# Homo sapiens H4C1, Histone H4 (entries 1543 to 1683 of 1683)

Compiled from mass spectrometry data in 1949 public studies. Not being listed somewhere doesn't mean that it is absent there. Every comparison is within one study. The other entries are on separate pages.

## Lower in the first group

• replicative senescence vs proliferative, both treated with 8 uM Bortezomib for 4 h — human IMR90 lung fibroblasts — 1.7-fold (n=4)
• induced hepatocytes vs iPSCs, both control — induced hepatocytes differentiated from human iPSCs in culture vs human induced pluripotent stem cells — 2.2-fold (n=5)
• differentiation time point 10 vs time point 1 — human iPSC-derived NGN2-induced glutamatergic neurons — 2.8-fold (n=2)
• day 1 vs day 0 of neuronal differentiation — H9 human embryonic stem cells differentiating into induced neurons by NGN2 induction — 1.7-fold (n=2)
• day 2 vs day 0 of neuronal differentiation — H9 human embryonic stem cells differentiating into induced neurons by NGN2 induction — 1.8-fold (n=2)
• day 4 vs day 0 of neuronal differentiation — H9 human embryonic stem cells differentiating into induced neurons by NGN2 induction — 2.3-fold (n=2)
• day 6 vs day 0 of neuronal differentiation — H9 human embryonic stem cells differentiating into induced neurons by NGN2 induction — 1.9-fold (n=2)
• day 15 vs day 9 of differentiation — human iPSC-derived NGN2-induced glial-free excitatory neurons (igNeurons) differentiated from iPSCs — 1.7-fold (n=3)
• FAM134C-GFP rescue vs double knockout without rescue — human H9 embryonic stem cell-derived induced neurons at day 12 of differentiation — 1.4-fold (n=3)
• iPSC 201B7 vs parental dermal fibroblasts — human induced pluripotent stem cells 201B7 vs human dermal fibroblasts HDF1388 in culture — 1.6-fold (n=3)
• iPSC-derived endothelial cells (day 21) vs undifferentiated iPSCs — human iPSC-derived endothelial cells vs human induced pluripotent stem cells — 5-fold (n=3)
• day 13 of differentiation vs day 0 iPSCs — human Ff-I01 iPSCs differentiated into hepatocyte-like cells in 2D culture — 1.3-fold (n=3)
• RNF19B activation vs non-targeting control, both after CTL019 CAR-T cells — human JeKo-1 mantle cell lymphoma cells with CRISPR activation — 1.5-fold (n=3)
• heat shock (3 h recovery) vs mock shock — NP-40-soluble proteins of human K562 cells — 1.4-fold (n=3)
• MYLIP knockdown vs non-targeting control — lysosomes isolated by Lyso-IP from human K562 CRISPRi cells (total lysosomal extract) — 2.1-fold (n=3)
• ATP6V1E1 knockdown vs non-targeting control — lysosomes isolated by Lyso-IP from human K562 CRISPRi cells (total lysosomal extract) — 4.4-fold (n=3)
• differentiation day 3 (72 h) vs proliferating myoblasts (day -1) — immortalized human KM155C25 skeletal muscle satellite cells — 1.5-fold (n=3)
• differentiation day 4 (96 h) vs proliferating myoblasts (day -1) — immortalized human KM155C25 skeletal muscle satellite cells — 1.7-fold (n=3)
• hepatocellular carcinoma vs intrahepatic cholangiocarcinoma on normal liver — fresh-frozen tumour tissue from patients with liver or bile duct cancers — 2.4-fold (n=6)
• bicalutamide-resistant vs parental — human LNCaP prostate cancer cells grown in 2D culture — 2.1-fold (n=3)
• LNCaP prostate cancer cells vs benign RWPE-1 cells, both in MEM — human LNCaP prostate cancer cells vs human RWPE-1 benign prostate epithelial cells — 6.5-fold (n=3)
• classical Hodgkin lymphoma cells vs small lymphocytic lymphoma cells — laser-microdissected cells from FFPE lymph node tissue of a patient with composite lymphoma — 2.1-fold (n=4, technical repeats)
• M1 macrophages vs monocytes — monocyte-derived myeloid cells from healthy human blood donors vs monocytes from healthy human blood donors — 2.6-fold (n=3)
• M2 macrophages vs monocytes — monocyte-derived myeloid cells from healthy human blood donors vs monocytes from healthy human blood donors — 2.9-fold (n=3)
• fixed for 24 h (0.3) vs fresh — single human MDA cells — 2.7-fold (n=19)
• fixed for 24 h (1) vs fresh — single human MDA cells — 3.2-fold (n=19)
• NEDD4 siRNA knockdown vs control siRNA — human MDA-MB-231 breast cancer cells — 1.3-fold (n=3)
• palbociclib (7 days) vs DMSO, in serum-containing medium — human MDA-MB-231 breast cancer cells — 4-fold (n=2)
• palbociclib (7 days) vs DMSO, serum-free medium for the last 24 h — human MDA-MB-231 breast cancer cells — 3.1-fold (n=3)
• palbociclib (7 days) vs DMSO — serum-free culture medium of human MDA-MB-231 breast cancer cells — 1.4-fold (n=3)
• MDA-MB-231 triple-negative breast cancer cells vs non-tumorigenic MCF-10A cells — human MDA-MB-231 breast cancer cells vs human MCF-10A breast epithelial cells — 2.4-fold (n=9)
• doxycycline-induced EWSR1-FLI1 knockdown vs untreated — human MHH-ES-1 Ewing sarcoma cells with doxycycline-inducible EWSR1-FLI1 shRNA — 2.1-fold (n=3)
• P3H1 siRNA vs control siRNA — human MIA PaCa-2 pancreatic cancer cells — 2.3-fold (n=3)
• PMA vs untreated — human MO3.13 oligodendroglial cell line — 1.7-fold (n=3)
• differentiation time point 10 vs time point 1 — human iPSC-derived patterned motor neurons — 3.6-fold (n=2)
• IGF1 supplementation vs none, day 5 of differentiation — primary human myotubes differentiated in culture from skeletal muscle myoblasts in serum-free medium — 1.7-fold (n=4)
• IGF1 supplementation vs none, day 7 of differentiation — primary human myotubes differentiated in culture from skeletal muscle myoblasts in serum-free medium — 1.6-fold (n=4)
• IGF1 supplementation vs none, day 8 of differentiation — primary human myotubes differentiated in culture from skeletal muscle myoblasts in serum-free medium — 1.6-fold (n=4)
• IGF1 supplementation vs none, day 9 of differentiation — primary human myotubes differentiated in culture from skeletal muscle myoblasts in serum-free medium — 1.6-fold (n=4)
• IGF1 supplementation vs none, day 10 of differentiation — primary human myotubes differentiated in culture from skeletal muscle myoblasts in serum-free medium — 1.6-fold (n=4)
• ONECUT2 induction with doxycycline vs uninduced — human NCI-H510 small cell lung cancer cells with doxycycline-inducible ONECUT2 — 2-fold (n=4)
• 500 nM brequinar (7 days) vs DMSO — human PaTu-8902 pancreatic cancer cells — 1.6-fold (n=3)
• 5 uM brequinar (7 days) vs DMSO — human PaTu-8902 pancreatic cancer cells — 2-fold (n=3)
• PC3 prostate cancer cells vs benign RWPE-1 cells, both in MEM — human PC3 prostate cancer cells vs human RWPE-1 benign prostate epithelial cells — 3-fold (n=3)
• prostate cancer (all five grades pooled) vs benign prostatic hyperplasia — prostate tissue from men after radical prostatectomy — 4.2-fold (n=5)
• blood frozen at -80 °C for 21 days vs fresh, extruded vesicles — erythrocyte membrane vesicles extruded from ghosts of human donor erythrocytes — 25-fold (n=3)
• blood frozen at -80 °C for 21 days vs fresh, ultracentrifuged vesicles — erythrocyte membrane vesicles from human donor erythrocytes, purified by ultracentrifugation on a citrate cushion — 9.6-fold (n=3)
• day 18 vs day 0 of neuronal induction, 3D culture — human ReNcell neural stem cells differentiated into neurons — 1.4-fold (n=2)
• 48 h after enzymatic dissociation vs undissociated monolayer — human induced pluripotent stem cell-derived retinal pigment epithelium monolayers — 1.3-fold (n=3)
• palbociclib 6 days vs 2 days — human RPE1 cells arrested in G1 with palbociclib — 1.3-fold (n=3)
• palbociclib alone (enlarged) vs palbociclib plus Torin1 for 6 days — human RPE1 cells arrested in G1 with palbociclib — 1.9-fold (n=3)
• enlarged cells vs contact-inhibited cells, both in palbociclib for 6 days — human RPE1 cells arrested in G1 with palbociclib — 1.5-fold (n=3)
• 0.22 um filtration vs non-processed — stimulated whole saliva pooled from healthy adult volunteers — quantified only in Non-processed (n=3)
• 10 µM TBBPA vs DMSO (4 days) — in vitro differentiated human SGBS adipocytes — 1.7-fold (n=4)
• 10 µM TBBPS vs DMSO (4 days) — in vitro differentiated human SGBS adipocytes — 2.4-fold (n=4)
• 10 µM TCBPS vs DMSO (4 days) — in vitro differentiated human SGBS adipocytes — 2.4-fold (n=4)
• differentiation for 10 days vs undifferentiated, wild type — human SH-SY5Y neuroblastoma cells — 1.8-fold (n=3)
• lesional vs normally looking skin of psoriasis patients — skin biopsies of human volunteers and psoriasis patients — 1.6-fold (n=5)
• 2 days after wounding vs 1 day after wounding — full-thickness skin biopsies from leg wounds of healthy older adults — 2.7-fold (n=14)
• 7 days after wounding vs 1 day after wounding — full-thickness skin biopsies from leg wounds of healthy older adults — 1.9-fold (n=14)
• abrocitinib 4 weeks vs before treatment, lesional skin — skin tape strips from adults with moderate-to-severe atopic dermatitis, abrocitinib arm — 1.8-fold (n=11)
• 500 nM decitabine vs untreated — human SKOV3-IP1 ovarian cancer cells — 2.9-fold (n=3)
• MZ1-resistant vs parental — human SUM159 breast cancer cells — 1.5-fold (n=4)
• oxaliplatin vs untreated, both with scramble siRNA — human SW620 colorectal cancer cells — 2.1-fold (n=3)
• Sertoli cell only syndrome vs obstructive azoospermia with normal spermatogenesis — formalin-fixed paraffin-embedded testis biopsies from men with azoospermia — 1.6-fold (n=9)
• TNF plus Smac mimetic plus IDN-6556 (3 h) vs untreated — culture supernatant of human U937 cells — 2.6-fold (n=4)
• TNF plus Smac mimetic plus IDN-6556 (7 h) vs untreated — culture supernatant of human U937 cells — 5.4-fold (n=4)
• IDN-6556 added to TNF plus Smac mimetic (7 h) — culture supernatant of human U937 cells — 30-fold (n=4)
• TBXT-inhibiting DARPin D4 vs control DARPin E3_5, both with non-targeting sgRNA — human UM-Chor1 chordoma cells expressing Cas9 — 1.7-fold (n=3)
• aging vs control — human WI-38 fibroblast cells — 3.7-fold

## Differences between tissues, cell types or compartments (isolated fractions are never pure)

• late vs early endosomes, infected without amphotericin B — Homo sapiens A549 cells — 3.1-fold higher (n=3)
• interfascicular matrix vs fascicles, old Achilles tendon — Homo sapiens Achilles tendon — 4-fold higher (n=4)
• adipocyte-fraction EVs vs stromal vascular fraction EVs — Homo sapiens extracellular vesicles — 5.2-fold lower (n=11)
• primary adipocytes vs stromal vascular fraction — Homo sapiens — 10-fold lower (n=7)
• interfascicular matrix vs fascicles, middle-aged anterior tibialis tendon — Homo sapiens anterior tibialis tendon — 3.3-fold higher (n=4)
• EV-rich SEC fraction vs bulk protein SEC fraction — Homo sapiens ascites — 21-fold higher (n=12)
• density fraction 7 (mitochondria-enriched EVs) vs fraction 4 (endo-lysosomal-enriched EVs) — extracellular vesicles isolated by density gradient from postmortem brain tissue of individuals with Alzheimer's disease — 2.9-fold higher (n=8)
• density fraction 8 vs fraction 1 — extracellular vesicles isolated by density gradient from postmortem brain tissue of individuals with Alzheimer's disease — 6.5-fold higher (n=5)
• immune-enriched vs tumor-enriched cellular neighborhood — archival FFPE triple-negative breast cancer tissue, laser-microdissected cellular neighborhoods — 1.7-fold higher (n=4)
• P1 subpopulation vs unfractionated bulk sEVs — Homo sapiens cardiac progenitor cells extracellular vesicles — 14-fold lower (n=4)
• P1 vs P2 subpopulation — small extracellular vesicles from human cardiac progenitor cell cultures, SEC-separated — 12-fold lower (n=4)
• nucleus vs cytosol, resting cells — Homo sapiens CD4+ T cells — 18-fold higher (n=3)
• artery vs adjacent parenchyma, non-demented control — Homo sapiens — 3.4-fold higher (n=4)
• extracellular vesicles vs input CSF — Homo sapiens cerebrospinal fluid — 4.9-fold higher (n=2, technical repeats)
• nucleus vs cytoplasm in mock-infected cells — Homo sapiens cultured cells — 670-fold higher (n=4)
• supermeres vs extracellular vesicle pellet, 2D culture — conditioned medium of human DiFi colorectal cancer cells — 3.8-fold lower (n=3)
• supermeres vs extracellular vesicle pellet, 3D culture — conditioned medium of human DiFi colorectal cancer cells — 2.7-fold lower (n=3)
• heavy EVs vs small EVs — conditioned medium of human DiFi colorectal cancer cells grown in a 3D hollow-fiber bioreactor — 75-fold higher (n=4)
• non-vesicular fraction vs small EVs — conditioned medium of human DiFi colorectal cancer cells grown in a 3D hollow-fiber bioreactor — 3.7-fold higher (n=4)
• epithelium overlying fibroblastic foci vs IPF alveoli — laser-capture microdissected formalin-fixed lung tissue from humans — 1.8-fold lower (n=11)
• fibroblastic foci vs IPF alveoli — laser-capture microdissected formalin-fixed lung tissue from humans — 2.4-fold lower (n=12)
• foreskin fibroblasts vs H9 embryonic stem cells — Homo sapiens — 1.8-fold lower (n=3)
• foreskin fibroblasts vs HS980 embryonic stem cells — Homo sapiens — 1.9-fold lower (n=3)
• nuclear vs cytoplasmic fraction, mock-infected — Homo sapiens foreskin fibroblasts — 1100-fold higher (n=3)
• tumor cell regions vs cancer-associated fibroblast regions — Homo sapiens — 2.4-fold lower (n=3)
• plasma membrane vs crude membrane in HBMEC/ciB cells — Homo sapiens HBMEC/ciB cells — 2.2-fold lower (n=3)
• HBMEC/ciB vs hCMEC/D3 plasma membrane — Homo sapiens plasma membrane — 1.6-fold lower (n=3)
• immortalized HCMEC/D3 cells vs primary HBMVEC — Homo sapiens — 1.5-fold higher (n=3)
• plasma membrane vs whole cell lysate — Homo sapiens HEK293 cells — 410-fold lower (n=3)
• nuclear fraction vs cytoplasmic fraction — Homo sapiens HEK293F cells — 66-fold higher (n=4)
• microsomes vs cell lysate — human HEK293T cells expressing cleavable epitope-tagged SEC61b — 2.2-fold lower (n=3)
• hepatic stellate cells vs hepatocytes — Homo sapiens — 2-fold lower (n=3)
• HLE cells vs PH5CH hepatocytes — Homo sapiens — 1.6-fold lower (n=3)
• HUVECs vs iPSCs — Homo sapiens — 4.5-fold lower (n=3)
• neurites vs somata, wild-type ZNF804A — Homo sapiens iPSC-derived cortical neurons — 3.8-fold lower (n=5)
• 30,000 g pellet vs 10,000 g pellet — extracellular vesicles from conditioned medium of human Jurkat cells — 1.9-fold lower (n=3)
• 100,000 g pellet vs 10,000 g pellet — extracellular vesicles from conditioned medium of human Jurkat cells — 8.7-fold higher (n=3)
• CD44-negative GLAST-negative oligodendrocyte-like cells vs CD44-positive GLAST-positive astrocyte-like cells — sorted cells of the IDH1-mutant astrocytoma-derived line LGG275 after growth factor withdrawal — 2-fold higher (n=3)
• MoVes vs small EVs — extracellular vesicles from human MDA-MB-231 breast cancer cells — 14-fold lower (n=3)
• extracellular vesicle fraction vs soluble factor fraction — serum-free conditioned medium of human MRC5 lung fibroblasts — 8.4-fold higher (n=5)
• nucleus vs whole cell input — human neural stem cells — 6-fold higher (n=4)
• nucleus vs cytosol — human neural stem cells — 6.6-fold higher (n=4)
• large EVs vs small EVs, both from non-demented controls — Homo sapiens prefrontal cortex — 46-fold lower (n=3, technical repeats)
• RKO cells vs iPSCs — Homo sapiens — 1.8-fold higher (n=3)
• RS4;11 B-ALL cells vs EBV B lymphoblastoid cells — Homo sapiens cell surface — 4.3-fold higher (n=3)
• SCC-25 cells vs HSC-6 cells — Homo sapiens — 2-fold lower (n=3)
• spinal cord vs cerebral cortex — formalin-fixed paraffin-embedded mid-gestation human fetal brain tissue (14-16 gestational weeks) — 5.8-fold lower (n=6)
• small extracellular vesicles vs cell lysate — human SW480 colorectal cancer cells — 3.4-fold lower (n=3)
• large extracellular vesicles vs cell lysate — human SW480 colorectal cancer cells — 6.3-fold lower (n=3)
• small membrane-bound remnants vs cell lysate — human SW480 colorectal cancer cells — 5.1-fold higher (n=3)
• small extracellular vesicles vs cell lysate — human SW620 colorectal cancer cells — 19-fold lower (n=3)
• large extracellular vesicles vs cell lysate — human SW620 colorectal cancer cells — 21-fold lower (n=3)
• synovial fluid vs blood plasma — Homo sapiens — 29-fold higher (n=9)
• extracellular vesicles vs whole cell lysate — Homo sapiens trophectoderm stem cells — 2.9-fold lower (n=6)
• type 2 vs type 1 fibres, before training — Homo sapiens — 4.8-fold lower (n=4)
• whole adipose tissue vs stromal vascular fraction — Homo sapiens — 4.1-fold lower (n=7)
• white matter vs cortex in control brain — laser-microdissected formalin-fixed post-mortem human brain tissue — 2.3-fold higher (n=3)

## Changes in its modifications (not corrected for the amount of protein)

• K17 acetylation (P62805): HDAC3 knockout with catalytically inactive HDAC3 vs wild type — human HAP1 cells — 3-fold lower (n=3)
• K32 acetylation (P62805): HDAC3 knockout with catalytically inactive HDAC3 vs wild type — human HAP1 cells — 1.5-fold lower (n=3)
• K80 ubiquitylation (GlyGly on lysine) (P62805): atrial fibrillation vs sinus rhythm — left atrial appendage tissue of patients undergoing cardiac valve surgery — 1.6-fold higher (n=3)
• K9 acetylation (P62805): MS-275 (3 µM, 24 h) vs untreated — human HAP1 cells — 1.5-fold higher (n=3)
• K92 acetylation (P62805): HDAC3 knockout with catalytically inactive HDAC3 vs wild type — human HAP1 cells — 1.5-fold lower (n=3)
• S48 phosphorylation (P62805): activation for 18 h vs unstimulated — human Jurkat T cells — 2-fold higher (n=3)
• S48 phosphorylation (P62805): z-VAD-FMK added to carfilzomib vs carfilzomib alone — human MM.1S multiple myeloma cells — 4.9-fold lower (n=3)
• S48 phosphorylation (P62805): DYRK1B-SFB overexpression (doxycycline, 36 h) vs DYRK1B control line — human RPE1 epithelial cells — 2.6-fold lower (n=2)
• S48 phosphorylation (P62805): 2 µM rosiglitazone vs solvent control — differentiated human SGBS adipocytes at day 12 — 2.3-fold lower (n=4)
• T74 phosphorylation (P62805): LB-100 (4 µM, 12 h) vs untreated — human SW-480 colorectal adenocarcinoma cells — 1.9-fold lower (n=4)
• T81 phosphorylation (P62805): 30 min anti-IgM stimulation vs unstimulated, both with DMSO solvent — human BL-2 Burkitt lymphoma cells — 1.4-fold higher (n=2)
• T97 phosphorylation (P62805): DYRK1A(WT)-SFB overexpression vs parental — human RPE-1 retinal pigment epithelial cells — 3.2-fold lower (n=4)
• Y89 phosphorylation (P62805): 30 min anti-IgM stimulation vs unstimulated, both with DMSO solvent — human BL-2 Burkitt lymphoma cells — 1.5-fold higher (n=2)
• Y89 tyrosine phosphorylation (P62805): CSK inhibitor (15 min) vs DMSO — human HBL1 B-cell lymphoma cells — 1.8-fold higher (n=3)